Title: Zhx1 (Zinc fingers and homeoboxes protein 1), Rattus norvegicus

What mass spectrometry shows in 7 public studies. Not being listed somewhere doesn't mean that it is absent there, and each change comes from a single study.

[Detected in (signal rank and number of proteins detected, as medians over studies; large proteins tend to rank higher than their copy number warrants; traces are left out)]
- nucleus accumbens — rank 2600 of 4600 (1 study)
- R28 cells — rank 2600 of 4200 (1 study)
- hippocampus — rank 4700 of 8900 (2 studies, 4400 to 5100)
- kidney — rank 4500 of 7600 (2 studies, 4000 to 5000)
- INS-1E cells — rank 6700 of 10000 (1 study)

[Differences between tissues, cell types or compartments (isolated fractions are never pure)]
- membrane fraction vs total lysate, in Rattus norvegicus INS-1E cells: 1.8× higher (n=3)